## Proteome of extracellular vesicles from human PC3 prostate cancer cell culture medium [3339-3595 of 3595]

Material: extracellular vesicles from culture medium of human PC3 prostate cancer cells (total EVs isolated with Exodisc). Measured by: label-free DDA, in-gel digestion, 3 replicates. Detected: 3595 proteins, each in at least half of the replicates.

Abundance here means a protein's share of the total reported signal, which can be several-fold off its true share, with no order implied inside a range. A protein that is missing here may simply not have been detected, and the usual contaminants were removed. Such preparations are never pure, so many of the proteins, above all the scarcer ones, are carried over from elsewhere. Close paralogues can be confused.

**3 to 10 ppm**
  ACOX3, Peroxisomal acyl-coenzyme A oxidase 3 [O15254]
  ACSS1, Acetyl-coenzyme A synthetase 2-like, mitochondrial [Q9NUB1]
  ALG2, Alpha-1,3/1,6-mannosyltransferase ALG2 [Q9H553]
  ARMC6, Armadillo repeat-containing protein 6 [Q6NXE6]
  CCNB1, G2/mitotic-specific cyclin-B1 [P14635]
  CLUL1, Clusterin-like protein 1 [Q15846]
  COX5B, Cytochrome c oxidase subunit 5B, mitochondrial [P10606]
  DDX51, ATP-dependent RNA helicase DDX51 [Q8N8A6]
  DENR, Density-regulated protein [O43583]
  FCGBP, IgGFc-binding protein [Q9Y6R7]
  FKBP14, Peptidyl-prolyl cis-trans isomerase FKBP14 [Q9NWM8]
  GNL2, Nucleolar GTP-binding protein 2 [Q13823]
  GRAMD1A, Protein Aster-A [Q96CP6]
  HAX1, HCLS1-associated protein X-1 [O00165]
  HDHD5, Haloacid dehalogenase-like hydrolase domain-containing 5 [Q9BXW7]
  HGS, Hepatocyte growth factor-regulated tyrosine kinase substrate [O14964]
  HSPA14, Heat shock 70 kDa protein 14 [Q0VDF9]
  HTATSF1, 17S U2 SnRNP complex component HTATSF1 [O43719]
  IRAK1, Interleukin-1 receptor-associated kinase 1 [P51617]
  KRI1, Protein KRI1 homolog [Q8N9T8]
  MFN2, Mitofusin-2 [O95140]
  MRPS35, Small ribosomal subunit protein mS35 [P82673]
  MTARC2, Mitochondrial amidoxime reducing component 2 [Q969Z3]
  NR2F1, COUP transcription factor 1 [P10589]
  NUP188, Nucleoporin NUP188 [Q5SRE5]
  PEX11B, Peroxisomal membrane protein 11B [O96011]
  PIGO, GPI ethanolamine phosphate transferase 3, catalytic subunit [Q8TEQ8]
  PIK3R4, Phosphoinositide 3-kinase regulatory subunit 4 [Q99570]
  PTPN6, Tyrosine-protein phosphatase non-receptor type 6 [P29350]
  QRICH1, Transcriptional regulator QRICH1 [Q2TAL8]
  RAF1, RAF proto-oncogene serine/threonine-protein kinase [P04049]
  RBM47, RNA-binding protein 47 [A0AV96]
  RDH13, Retinol dehydrogenase 13 [Q8NBN7]
  RPL38, Large ribosomal subunit protein eL38 [P63173]
  SAFB2, Scaffold attachment factor B2 [Q14151]
  SENP3, Sentrin-specific protease 3 [Q9H4L4]
  SEPTIN5, Septin-5 [Q99719]
  SFXN2, Sideroflexin-2 [Q96NB2]
  SGPP1, Sphingosine-1-phosphate phosphatase 1 [Q9BX95]
  SLC30A9, Proton-coupled zinc antiporter SLC30A9, mitochondrial [Q6PML9]
  SLC67A1, Solute carrier family 67 member A1 [Q96BI1]
  SURF1, Surfeit locus protein 1 [Q15526]
  SUZ12, Polycomb protein SUZ12 [Q15022]
  SYVN1, E3 ubiquitin-protein ligase synoviolin [Q86TM6]
  TBC1D17, TBC1 domain family member 17 [Q9HA65]
  TBC1D5, TBC1 domain family member 5 [Q92609]
  TCEA1, Transcription elongation factor A protein 1 [P23193]
  TLK2, Serine/threonine-protein kinase tousled-like 2 [Q86UE8]
  TRMU, Mitochondrial tRNA-specific 2-thiouridylase 1 [O75648]
  UBASH3B, Ubiquitin-associated and SH3 domain-containing protein B [Q8TF42]
  VPS33A, Vacuolar protein sorting-associated protein 33A [Q96AX1]
  WDR37, WD repeat-containing protein 37 [Q9Y2I8]
  XXYLT1, Xyloside xylosyltransferase 1 [Q8NBI6]
  ZCCHC8, Zinc finger CCHC domain-containing protein 8 [Q6NZY4]
  ZNF148, Zinc finger protein 148 [Q9UQR1]

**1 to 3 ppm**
  A2ML1, Alpha-2-macroglobulin-like protein 1 [A8K2U0]
  ABHD3, Phospholipase ABHD3 [Q8WU67]
  ABHD6, Monoacylglycerol lipase ABHD6 [Q9BV23]
  ABR, Active breakpoint cluster region-related protein [Q12979]
  ADPGK, ADP-dependent glucokinase [Q9BRR6]
  AKAP12, A-kinase anchor protein 12 [Q02952]
  AKR1C3, Aldo-keto reductase family 1 member C3 [P42330]
  AKTIP, AKT-interacting protein [Q9H8T0]
  ANKRD52, Serine/threonine-protein phosphatase 6 regulatory ankyrin repeat subunit C [Q8NB46]
  ANO6, Anoctamin-6 [Q4KMQ2]
  APOBEC3F, DNA dC->dU-editing enzyme APOBEC-3F [Q8IUX4]
  ARB2A, Cotranscriptional regulator ARB2A [Q8WUF8]
  ARHGAP18, Rho GTPase-activating protein 18 [Q8N392]
  BCAR3, Breast cancer anti-estrogen resistance protein 3 [O75815]
  BRD2, Bromodomain-containing protein 2 [P25440]
  C17orf75, Protein Njmu-R1 [Q9HAS0]
  C1RL, Complement C1r subcomponent-like protein [Q9NZP8]
  C7orf25, UPF0415 protein C7orf25 [Q9BPX7]
  CAMK2D, Calcium/calmodulin-dependent protein kinase type II subunit delta [Q13557]
  CCDC22, Coiled-coil domain-containing protein 22 [O60826]
  CHAMP1, Chromosome alignment-maintaining phosphoprotein 1 [Q96JM3]
  CHMP7, Charged multivesicular body protein 7 [Q8WUX9]
  CHPF, Chondroitin sulfate synthase 2 [Q8IZ52]
  CHTF18, Chromosome transmission fidelity protein 18 homolog [Q8WVB6]
  CIRBP, Cold-inducible RNA-binding protein [Q14011]
  CLIP2, CAP-Gly domain-containing linker protein 2 [Q9UDT6]
  COQ6, Ubiquinone biosynthesis monooxygenase COQ6, mitochondrial [Q9Y2Z9]
  CPVL, Probable serine carboxypeptidase CPVL [Q9H3G5]
  CTNNBL1, Beta-catenin-like protein 1 [Q8WYA6]
  CYP27A1, Sterol 26-hydroxylase, mitochondrial [Q02318]
  DAG1, Dystroglycan 1 [Q14118]
  DBI, Acyl-CoA-binding protein [P07108]
  DDR1, Epithelial discoidin domain-containing receptor 1 [Q08345]
  DES, Desmin [P17661]
  DHRS13, Dehydrogenase/reductase SDR family member 13 [Q6UX07]
  DHX57, Putative ATP-dependent RNA helicase DHX57 [Q6P158]
  DIAPH2, Protein diaphanous homolog 2 [O60879]
  DICER1, Endoribonuclease Dicer [Q9UPY3]
  DIP2A, Disco-interacting protein 2 homolog A [Q14689]
  DNAJB12, DnaJ homolog subfamily B member 12 [Q9NXW2]
  DNAJB4, DnaJ homolog subfamily B member 4 [Q9UDY4]
  DPF2, Zinc finger protein ubi-d4 [Q92785]
  DSCC1, Sister chromatid cohesion protein DCC1 [Q9BVC3]
  DUSP6, Dual specificity protein phosphatase 6 [Q16828]
  EFNA5, Ephrin-A5 [P52803]
  ELMO3, Engulfment and cell motility protein 3 [Q96BJ8]
  ELOA, Elongin-A [Q14241]
  EMC4, ER membrane protein complex subunit 4 [Q5J8M3]
  ENO3, Beta-enolase [P13929]
  EP300, Histone acetyltransferase p300 [Q09472]
  EPHB4, Ephrin type-B receptor 4 [P54760]
  ERCC3, General transcription and DNA repair factor IIH helicase/translocase subunit XPB [P19447]
  EXOC8, Exocyst complex component 8 [Q8IYI6]
  FBXO2, F-box only protein 2 [Q9UK22]
  FERMT1, Fermitin family homolog 1 [Q9BQL6]
  FGFRL1, Fibroblast growth factor receptor-like 1 [Q8N441]
  FHIP2A, FHF complex subunit HOOK interacting protein 2A [Q5W0V3]
  FUT11, GDP-fucose protein O-fucosyltransferase 4 [Q495W5]
  GAN, Gigaxonin [Q9H2C0]
  GCDH, Glutaryl-CoA dehydrogenase, mitochondrial [Q92947]
  GDPD1, Lysophospholipase D GDPD1 [Q8N9F7]
  GINS3, DNA replication complex GINS protein PSF3 [Q9BRX5]
  GINS4, DNA replication complex GINS protein SLD5 [Q9BRT9]
  GLMN, Glomulin [Q92990]
  GPAT3, Glycerol-3-phosphate acyltransferase 3 [Q53EU6]
  GTF2E1, General transcription factor IIE subunit 1 [P29083]
  HELZ, Probable helicase with zinc finger domain [P42694]
  HPN, Serine protease hepsin [P05981]
  HSD17B8, (3R)-3-hydroxyacyl-CoA dehydrogenase [Q92506]
  IREB2, Iron-responsive element-binding protein 2 [P48200]
  KCNAB2, Voltage-gated potassium channel subunit beta-2 [Q13303]
  LIMS1, LIM and senescent cell antigen-like-containing domain protein 1 [P48059]
  LNPK, Endoplasmic reticulum junction formation protein lunapark [Q9C0E8]
  LPP, Lipoma-preferred partner [Q93052]
  LSM8, U6 snRNA-associated Sm-like protein LSm8 [O95777]
  LXN, Latexin [Q9BS40]
  MAGEA6, Melanoma-associated antigen 6 [P43360]
  MANEA, Glycoprotein endo-alpha-1,2-mannosidase [Q5SRI9]
  MAPRE2, Microtubule-associated protein RP/EB family member 2 [Q15555]
  MARCHF5, E3 ubiquitin-protein ligase MARCHF5 [Q9NX47]
  MBTPS1, Membrane-bound transcription factor site-1 protease [Q14703]
  METTL16, RNA N(6)-adenosine-methyltransferase METTL16 [Q86W50]
  MLYCD, Malonyl-CoA decarboxylase, mitochondrial [O95822]
  MMP11, Stromelysin-3 [P24347]
  MORF4L1, Mortality factor 4-like protein 1 [Q9UBU8]
  MORF4L2, Mortality factor 4-like protein 2 [Q15014]
  MRM3, rRNA methyltransferase 3, mitochondrial [Q9HC36]
  MRPL10, Large ribosomal subunit protein uL10m [Q7Z7H8]
  MRPL11, Large ribosomal subunit protein uL11m [Q9Y3B7]
  MRPS18A, Large ribosomal subunit protein mL66 [Q9NVS2]
  MRPS30, Large ribosomal subunit protein mL65 [Q9NP92]
  MRPS9, Small ribosomal subunit protein uS9m [P82933]
  MTHFS, 5-formyltetrahydrofolate cyclo-ligase [P49914]
  MTM1, Myotubularin [Q13496]
  MTMR1, Phosphatidylinositol-3-phosphate phosphatase MTMR1 [Q13613]
  MTMR6, Phosphatidylinositol-3,5-bisphosphate 3-phosphatase MTMR6 [Q9Y217]
  NAAA, N-acylethanolamine-hydrolyzing acid amidase [Q02083]
  NAGA, Alpha-N-acetylgalactosaminidase [P17050]
  NCBP2, Nuclear cap-binding protein subunit 2 [P52298]
  NECTIN2, Nectin-2 [Q92692]
  NEFL, Neurofilament light polypeptide [P07196]
  NFU1, NFU1 iron-sulfur cluster scaffold homolog, mitochondrial [Q9UMS0]
  NOB1, RNA-binding protein NOB1 [Q9ULX3]
  NOC3L, Nucleolar complex protein 3 homolog [Q8WTT2]
  NOP9, Nucleolar protein 9 [Q86U38]
  NSMCE3, Non-structural maintenance of chromosomes element 3 homolog [Q96MG7]
  NUDCD2, NudC domain-containing protein 2 [Q8WVJ2]
  NUFIP2, FMR1-interacting protein NUFIP2 [Q7Z417]
  OCLN, Occludin [Q16625]
  ODR4, Protein odr-4 homolog [Q5SWX8]
  OGFOD1, Prolyl 3-hydroxylase OGFOD1 [Q8N543]
  OPA3, Optic atrophy 3 protein [Q9H6K4]
  OSBPL9, Oxysterol-binding protein-related protein 9 [Q96SU4]
  PALLD, Palladin [Q8WX93]
  PARD3, Partitioning defective 3 homolog [Q8TEW0]
  PDAP1, 28 kDa heat- and acid-stable phosphoprotein [Q13442]
  PELO, Protein pelota homolog [Q9BRX2]
  PGGT1B, Geranylgeranyl transferase type-1 subunit beta [P53609]
  PIK3C2A, Phosphatidylinositol 4-phosphate 3-kinase C2 domain-containing subunit alpha [O00443]
  PIK3C3, Phosphatidylinositol 3-kinase catalytic subunit type 3 [Q8NEB9]
  PIK3CD, Phosphatidylinositol 4,5-bisphosphate 3-kinase catalytic subunit delta isoform [O00329]
  PLEKHB1, Pleckstrin homology domain-containing family B member 1 [Q9UF11]
  POLR2E, DNA-directed RNA polymerases I, II, and III subunit RPABC1 [P19388]
  POMGNT2, Protein O-linked-mannose beta-1,4-N-acetylglucosaminyltransferase 2 [Q8NAT1]
  PPFIA2, Liprin-alpha-2 [O75334]
  PPM1H, Protein phosphatase 1H [Q9ULR3]
  PPP6R2, Serine/threonine-protein phosphatase 6 regulatory subunit 2 [O75170]
  PRELID1, PRELI domain-containing protein 1, mitochondrial [Q9Y255]
  PTPN14, Tyrosine-protein phosphatase non-receptor type 14 [Q15678]
  PVR, Poliovirus receptor [P15151]
  PXK, PX domain-containing protein kinase-like protein [Q7Z7A4]
  QTRT2, Queuine tRNA-ribosyltransferase accessory subunit 2 [Q9H974]
  RAB12, Ras-related protein Rab-12 [Q6IQ22]
  RAPGEF6, Rap guanine nucleotide exchange factor 6 [Q8TEU7]
  RARS2, Probable arginine--tRNA ligase, mitochondrial [Q5T160]
  RASA1, Ras GTPase-activating protein 1 [P20936]
  RBBP5, Retinoblastoma-binding protein 5 [Q15291]
  RBM17, Splicing factor 45 [Q96I25]
  RBMXL1, RNA binding motif protein, X-linked-like-1 [Q96E39]
  RCOR1, REST corepressor 1 [Q9UKL0]
  RIOX2, Ribosomal oxygenase 2 [Q8IUF8]
  RNF214, RING finger protein 214 [Q8ND24]
  RPF1, Ribosome production factor 1 [Q9H9Y2]
  RPP40, Ribonuclease P protein subunit p40 [O75818]
  RPS15, Small ribosomal subunit protein uS19 [P62841]
  SERBP1, SERPINE1 mRNA-binding protein 1 [Q8NC51]
  SEZ6L2, Seizure 6-like protein 2 [Q6UXD5]
  SFXN4, Sideroflexin-4 [Q6P4A7]
  SLC25A40, Mitochondrial glutathione transporter SLC25A40 [Q8TBP6]
  SLC4A7, Sodium bicarbonate cotransporter 3 [Q9Y6M7]
  SLC7A1, High affinity cationic amino acid transporter 1 [P30825]
  SMARCD2, SWI/SNF-related matrix-associated actin-dependent regulator of chromatin subfamily D member 2 [Q92925]
  SMPDL3A, Cyclic GMP-AMP phosphodiesterase SMPDL3A [Q92484]
  SNAPIN, SNARE-associated protein Snapin [O95295]
  SORT1, Sortilin [Q99523]
  SPATS2, Spermatogenesis-associated serine-rich protein 2 [Q86XZ4]
  SRFBP1, Serum response factor-binding protein 1 [Q8NEF9]
  SRGAP2, SLIT-ROBO Rho GTPase-activating protein 2 [O75044]
  SRRM1, Serine/arginine repetitive matrix protein 1 [Q8IYB3]
  STK10, Serine/threonine-protein kinase 10 [O94804]
  TACC2, Transforming acidic coiled-coil-containing protein 2 [O95359]
  TAOK2, Serine/threonine-protein kinase TAO2 [Q9UL54]
  TBC1D13, TBC1 domain family member 13 [Q9NVG8]
  TCIRG1, V-type proton ATPase 116 kDa subunit a 3 [Q13488]
  TERF2IP, Telomeric repeat-binding factor 2-interacting protein 1 [Q9NYB0]
  THOC1, THO complex subunit 1 [Q96FV9]
  TMEM132A, Transmembrane protein 132A [Q24JP5]
  TMEM201, Transmembrane protein 201 [Q5SNT2]
  TMEM41B, Transmembrane protein 41B [Q5BJD5]
  TMEM63B, Mechanosensitive cation channel TMEM63B [Q5T3F8]
  TMEM9, Proton-transporting V-type ATPase complex assembly regulator TMEM9 [Q9P0T7]
  TNFAIP2, Tumor necrosis factor alpha-induced protein 2 [Q03169]
  TOR1B, Torsin-1B [O14657]
  TPM4, Tropomyosin alpha-4 chain [P67936]
  TRAPPC8, Trafficking protein particle complex subunit 8 [Q9Y2L5]
  TRIM24, Transcription intermediary factor 1-alpha [O15164]
  TSPAN33, Tetraspanin-33 [Q86UF1]
  TWNK, Twinkle mtDNA helicase [Q96RR1]
  UBXN4, UBX domain-containing protein 4 [Q92575]
  UBXN7, UBX domain-containing protein 7 [O94888]
  WARS2, Tryptophan--tRNA ligase, mitochondrial [Q9UGM6]
  WTAP, Pre-mRNA-splicing regulator WTAP [Q15007]
  YOD1, Ubiquitin thioesterase OTU1 [Q5VVQ6]
  ZC3HAV1L, Zinc finger CCCH-type antiviral protein 1-like [Q96H79]
  ZFPL1, Zinc finger protein-like 1 [O95159]

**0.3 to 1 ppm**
  ARID1A, AT-rich interactive domain-containing protein 1A [O14497]
  ARMC10, Armadillo repeat-containing protein 10 [Q8N2F6]
  DDHD2, Triacylglycerol hydrolase DDHD2 [O94830]
  DNM3, Dynamin-3 [Q9UQ16]
  FAM210A, Protein FAM210A [Q96ND0]
  FANCD2, Fanconi anemia group D2 protein [Q9BXW9]
  GPT2, Alanine aminotransferase 2 [Q8TD30]
  KATNB1, Katanin p80 WD40 repeat-containing subunit B1 [Q9BVA0]
  MGMT, Methylated-DNA--protein-cysteine methyltransferase [P16455]
  MOB3A, MOB kinase activator 3A [Q96BX8]
  MYD88, Myeloid differentiation primary response protein MyD88 [Q99836]
  NADSYN1, Glutamine-dependent NAD(+) synthetase [Q6IA69]
  OSBPL3, Oxysterol-binding protein-related protein 3 [Q9H4L5]
  PNKP, Bifunctional polynucleotide phosphatase/kinase [Q96T60]
  RABGAP1L, Rab GTPase-activating protein 1-like [Q5R372]
  TBC1D1, TBC1 domain family member 1 [Q86TI0]
  VMA12, Vacuolar ATPase assembly protein VMA12 [Q8N511]